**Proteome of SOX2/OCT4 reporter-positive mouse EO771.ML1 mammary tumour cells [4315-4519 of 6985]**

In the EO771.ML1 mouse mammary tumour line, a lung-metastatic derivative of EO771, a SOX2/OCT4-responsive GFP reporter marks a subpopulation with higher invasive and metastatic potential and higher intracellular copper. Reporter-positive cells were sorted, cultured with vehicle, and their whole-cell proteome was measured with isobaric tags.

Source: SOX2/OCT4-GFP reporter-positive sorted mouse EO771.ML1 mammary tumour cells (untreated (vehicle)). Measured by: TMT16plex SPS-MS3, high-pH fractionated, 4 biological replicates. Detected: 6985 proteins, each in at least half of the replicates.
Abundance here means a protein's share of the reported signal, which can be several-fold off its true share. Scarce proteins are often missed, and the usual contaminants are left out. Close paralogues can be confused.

| gene name | description | amount (ppm) |
| --- | --- | --- |
| Thbs2 | Thrombospondin-2 | 50 |
| Zfp326 | Zinc finger protein 326 | 50 |
| Sp3 | Sp3 | 50 |
| Gosr1 | Golgi SNAP receptor complex member 1 | 50 |
| Dazap1 | DAZ-associated protein 1 | 50 |
| Fblim1 | Filamin-binding LIM protein 1 | 50 |
| Mrps18b | Uncharacterized protein | 50 |
| Cnot7 | CCR4-NOT transcription complex subunit 7 | 50 |
| Spty2d1 | Protein SPT2 homolog | 50 |
| Uggt2 | UDP-glucose glycoprotein glucosyltransferase 2 | 50 |
| Mrps34 | Small ribosomal subunit protein mS34 | 50 |
| Rufy1 | RUN and FYVE domain-containing protein 1 | 50 |
| Sting1 | Stimulator of interferon genes protein | 50 |
| Nudt16l1 | Tudor-interacting repair regulator protein | 50 |
| Pcgf2 | Polycomb group RING finger protein 2 | 50 |
| Atpsckmt | ATP synthase subunit C lysine N-methyltransferase | 50 |
| Gins1 | DNA replication complex GINS protein PSF1 | 50 |
| Bnip1 | Vesicle transport protein SEC20 | 50 |
| Ptcd1 | Uncharacterized protein | 50 |
| Prkrip1 | PRKR-interacting protein 1 | 50 |
| Trmt61a | tRNA (adenine(58)-N(1))-methyltransferase catalytic subunit TRMT61A | 50 |
| Ell | RNA polymerase II elongation factor ELL | 50 |
| Sox5 | Sox5-BLM isoform | 50 |
| Ube2b | Ubiquitin-conjugating enzyme E2 B | 50 |
| Map3k1 | Mitogen-activated protein kinase kinase kinase 1 | 50 |
| Csnk1e | Casein kinase I isoform epsilon | 50 |
| Rpap2 | Putative RNA polymerase II subunit B1 CTD phosphatase Rpap2 | 50 |
| Ddrgk1 | DDRGK domain-containing protein 1 | 50 |
| Rabl2 | Rab-like protein 2A | 50 |
| Maf1 | Repressor of RNA polymerase III transcription MAF1 homolog | 50 |
| Spcs1 | Signal peptidase complex subunit 1 | 50 |
| Sh3pxd2b | SH3 and PX domains 2B | 50 |
| Tinagl1 | Tubulointerstitial nephritis antigen-like | 50 |
| Eif4h | RRM domain-containing protein | 49 |
| Ensa | Alpha-endosulfine | 49 |
| A0A140DKP8 | Gag | 49 |
| Fkbpl | FK506-binding protein-like | 49 |
| COX1 | Cytochrome c oxidase subunit 1 | 49 |
| Rpp40 | Ribonuclease P protein subunit p40 | 49 |
| 9530068E07Rik | RIKEN cDNA 9530068E07 gene | 49 |
| Mgme1 | Mitochondrial genome maintenance exonuclease 1 | 49 |
| Akr7a2 | Aflatoxin B1 aldehyde reductase member 2 | 49 |
| Pgm3 | Phosphoacetylglucosamine mutase | 49 |
| Yrdc | Threonylcarbamoyl-AMP synthase | 49 |
| Chchd5 | Coiled-coil-helix-coiled-coil-helix domain containing 5 | 49 |
| Gemin8 | Gem-associated protein 8 | 49 |
| Dhx57 | Putative ATP-dependent RNA helicase DHX57 | 49 |
| Ghdc | Uncharacterized protein | 49 |
| Atp5mj | ATP synthase F(0) complex subunit j, mitochondrial | 49 |
| Exosc1 | Exosome complex component CSL4 | 49 |
| Ndufs7 | NADH dehydrogenase [ubiquinone] iron-sulfur protein 7, mitochondrial | 49 |
| Eif4ebp1 | Eukaryotic translation initiation factor 4E-binding protein 1 | 49 |
| Eri3 | Eri3 protein | 49 |
| Jund | Transcription factor JunD | 49 |
| Rad51 | DNA repair protein RAD51 homolog 1 | 49 |
| Crip1 | Cysteine-rich protein 1 | 49 |
| Zscan26 | Zinc finger and SCAN domain-containing protein 26 | 49 |
| Mettl1 | tRNA (guanine-N(7)-)-methyltransferase | 49 |
| Chp1 | Calcineurin B homologous protein 1 | 49 |
| Cdk8 | Cyclin-dependent kinase 8 | 49 |
| Timm21 | Mitochondrial import inner membrane translocase subunit Tim21 | 49 |
| Obfc1 | CST complex subunit STN1 | 49 |
| Atg9a | Autophagy-related protein 9 | 49 |
| Pacsin3 | Protein kinase C and casein kinase substrate in neurons 3, isoform CRA_a | 49 |
| Ldlrap1 | Low density lipoprotein receptor adapter protein 1 | 49 |
| Ccnb2 | Cyclin N-terminal domain-containing protein | 49 |
| Phf23 | PHD finger protein 23 | 49 |
| Hsdl1 | Inactive hydroxysteroid dehydrogenase-like protein 1 | 49 |
| Ebag9 | Receptor-binding cancer antigen expressed on SiSo cells | 49 |
| COX2 | Cytochrome c oxidase subunit 2 | 49 |
| Ifi205a | Interferon-activable protein 205-A | 49 |
| Fam107b | Protein FAM107B | 49 |
| Acsl6 | AMP-binding domain-containing protein | 49 |
| Tacc2 | Transforming acidic coiled-coil-containing protein 2 | 48 |
| Cnrip1 | CB1 cannabinoid receptor-interacting protein 1 | 48 |
| Rad51ap1 | RAD51-associated protein 1 | 48 |
| Ccdc167 | Coiled-coil domain-containing protein 167 | 48 |
| Senp3 | Sentrin-specific protease 3 | 48 |
| Ccdc75 | G patch domain-containing protein 11 | 48 |
| Tm7sf3 | Transmembrane 7 superfamily member 3 | 48 |
| Hddc2 | 5'-deoxynucleotidase HDDC2 | 48 |
| Traf3ip1 | TRAF3-interacting protein 1 | 48 |
| Slc38a2 | Sodium-coupled neutral amino acid symporter 2 | 48 |
| Supt20 | SPT20 SAGA complex component | 48 |
| Rps6kb2 | Non-specific serine/threonine protein kinase | 48 |
| Smpdl3b | Acid sphingomyelinase-like phosphodiesterase | 48 |
| Aarsd1 | Alanyl-tRNA editing protein Aarsd1 | 48 |
| Sowahc | Ankyrin repeat domain-containing protein SOWAHC | 48 |
| Ncaph2 | Condensin-2 complex subunit H2 | 48 |
| Obi1 | ORC ubiquitin ligase 1 | 48 |
| Ripk2 | Receptor-interacting serine/threonine-protein kinase 2 | 48 |
| Ice1 | Little elongation complex subunit 1 | 48 |
| Rnf123 | E3 ubiquitin-protein ligase RNF123 | 48 |
| Mast3 | Microtubule-associated serine/threonine-protein kinase 3 | 48 |
| Secisbp2l | SECIS binding protein 2-like | 48 |
| Trp53rka | non-specific serine/threonine protein kinase | 48 |
| Armc9 | LisH domain-containing protein ARMC9 | 48 |
| Erf | ETS domain-containing transcription factor ERF | 48 |
| Fyttd1 | UAP56-interacting factor | 48 |
| Mbd1 | Methyl-CpG-binding domain protein 1 | 48 |
| Rwdd1 | RWD domain-containing protein 1 | 48 |
| Dedd | Death effector domain-containing protein | 48 |
| Pdf | Peptide deformylase, mitochondrial | 48 |
| Prorp | Mitochondrial ribonuclease P catalytic subunit | 48 |
| Ap3m2 | AP-3 complex subunit mu-2 | 48 |
| Uhrf2 | E3 ubiquitin-protein ligase UHRF2 | 48 |
| Rps28 | 40S ribosomal protein S28 | 48 |
| Src | Proto-oncogene tyrosine-protein kinase Src | 48 |
| Cggbp1 | CGG triplet repeat-binding protein 1 | 48 |
| Cenps | Centromere protein S | 47 |
| Smn1 | Tudor domain-containing protein | 47 |
| Ocrl | Inositol polyphosphate 5-phosphatase OCRL | 47 |
| Rxrb | Retinoic acid receptor RXR-beta | 47 |
| 9630033F20Rik | 9630033F20Rik protein | 47 |
| Ptbp2 | Polypyrimidine tract-binding protein 2 | 47 |
| Ubl3 | Ubiquitin-like protein 3 | 47 |
| Med10 | Mediator of RNA polymerase II transcription subunit 10 | 47 |
| Sf3b5 | Splicing factor 3B subunit 5 | 47 |
| Tmem65 | Transmembrane protein 65 | 47 |
| Dhrs7b | Dehydrogenase/reductase SDR family member 7B | 47 |
| Tmem192 | Transmembrane protein 192 | 47 |
| Slc5a6 | Sodium-dependent multivitamin transporter | 47 |
| S100a11 | Protein S100-A11 | 47 |
| Cfap20 | Cilia- and flagella-associated protein 20 | 47 |
| Cox5b | Cytochrome c oxidase subunit 5B, mitochondrial | 47 |
| Abhd4 | (Lyso)-N-acylphosphatidylethanolamine lipase | 47 |
| Copz1 | Coatomer subunit zeta | 47 |
| Eapp | Uncharacterized protein | 47 |
| Pop4 | Ribonuclease P protein subunit p29 | 47 |
| Rapgef6 | Rap guanine nucleotide exchange factor (GEF) 6 | 47 |
| Ddx28 | Probable ATP-dependent RNA helicase DDX28 | 47 |
| Rnf24 | Ring finger protein 24 | 47 |
| Sirt5 | NAD-dependent protein deacylase sirtuin-5, mitochondrial | 47 |
| Hus1 | Checkpoint protein HUS1 | 47 |
| Ssu72 | RNA polymerase II subunit A C-terminal domain phosphatase SSU72 | 47 |
| Ppp1r12c | Protein phosphatase 1 regulatory subunit 12C | 47 |
| Tsc22d4 | Uncharacterized protein | 47 |
| Tnfrsf1b | Tumor necrosis factor receptor superfamily member 1B | 47 |
| Tiprl | TIP41-like protein | 47 |
| Clcn5 | H(+)/Cl(-) exchange transporter 5 | 47 |
| Oma1 | Metalloendopeptidase OMA1, mitochondrial | 47 |
| Tdp2 | Tyrosyl-DNA phosphodiesterase 2 | 47 |
| Fzr1 | WD_REPEATS_REGION domain-containing protein | 47 |
| Slc25a21 | Mitochondrial 2-oxodicarboxylate carrier | 47 |
| Txnl4a | MCG141091, isoform CRA_a | 47 |
| Sik3 | Serine/threonine-protein kinase SIK3 | 47 |
| Psmg3 | Proteasome assembly chaperone 3 | 47 |
| Prrx1 | Paired mesoderm homeobox protein 1 | 47 |
| Slc25a46 | Mitochondrial outer membrane protein SLC25A46 | 47 |
| Abitram | Protein Abitram | 47 |
| Slc39a6 | Zinc transporter ZIP6 | 47 |
| Ube2f | NEDD8-conjugating enzyme UBE2F | 47 |
| Cmip | 4933407C03Rik protein | 47 |
| Cuta | Protein CutA | 47 |
| Fars2 | Phenylalanine--tRNA ligase, mitochondrial | 46 |
| Bard1 | BRCA1-associated RING domain protein 1 | 46 |
| Mtch2 | Mitochondrial carrier homolog 2 | 46 |
| Gins3 | DNA replication complex GINS protein PSF3 | 46 |
| Gripap1 | GRIP1-associated protein 1 | 46 |
| Mis18bp1 | Mis18-binding protein 1 | 46 |
| Diablo | Diablo IAP-binding mitochondrial protein | 46 |
| Mob2 | MOB kinase activator 2 | 46 |
| Morf4l2 | MRG domain-containing protein | 46 |
| Scarb1 | Scavenger receptor class B member 1 | 46 |
| Phf10 | PHD finger protein 10 | 46 |
| Rabggtb | Geranylgeranyl transferase type-2 subunit beta | 46 |
| Tmem63a | Mechanosensitive cation channel TMEM63A | 46 |
| Necap2 | Adaptin ear-binding coat-associated protein 2 | 46 |
| Sema4b | Semaphorin-4B | 46 |
| Dr1 | Protein Dr1 | 46 |
| Rbmx2 | RNA-binding motif protein, X-linked 2 | 46 |
| Prkra | Interferon-inducible double-stranded RNA-dependent protein kinase activator A | 46 |
| Pygo2 | Pygopus 2 | 46 |
| Ppp6r1 | SAPS domain family, member 1 | 46 |
| Fpgs | Folylpolyglutamate synthase, mitochondrial | 46 |
| Nfkbia | NF-kappa-B inhibitor alpha | 46 |
| Irgq | Immunity-related GTPase family Q protein | 46 |
| Abl1 | Tyrosine-protein kinase ABL1 | 46 |
| Prcc | Papillary Renal Cell carcinoma (Translocation-associated) | 46 |
| Rnf149 | E3 ubiquitin-protein ligase RNF149 | 46 |
| Golga7 | Golgin subfamily A member 7 | 46 |
| Slc9a1 | Sodium/hydrogen exchanger | 46 |
| Wdr45 | WD repeat domain phosphoinositide-interacting protein 4 | 46 |
| Pno1 | RNA-binding protein PNO1 | 46 |
| Nin | Ninein | 46 |
| Tecpr2 | Tectonin beta-propeller repeat-containing 2 | 46 |
| Rab20 | RAB20, member RAS oncogene family | 46 |
| Syde1 | Rho GTPase-activating protein SYDE1 | 46 |
| Selenbp2 | Selenium-binding protein 2 | 46 |
| Taco1 | Translational activator of cytochrome c oxidase 1 | 46 |
| Aldoc | Fructose-bisphosphate aldolase C | 46 |
| Oxr1 | Oxidation resistance protein 1 | 46 |
| Tatdn2 | MKIAA0218 protein | 46 |
| Tep1 | Telomerase protein component 1 | 46 |
| Ibtk | Inhibitor of Bruton tyrosine kinase | 46 |
| Hebp2 | Heme-binding protein 2 | 46 |
| Polk | DNA polymerase kappa | 46 |
| Nt5dc2 | 5'-nucleotidase domain-containing 2 | 46 |
| Zgpat | Zinc finger CCCH-type with G patch domain-containing protein | 46 |
| Fbxo4 | F-box only protein 4 | 46 |
| Ccdc12 | Coiled-coil domain-containing protein 12 | 46 |
| Kctd5 | MKIAA4250 protein | 46 |
| Nacc1 | Nucleus accumbens-associated protein 1 | 45 |
| Daglb | Diacylglycerol lipase-beta | 45 |
| Erbb2 | Receptor tyrosine-protein kinase erbB-2 | 45 |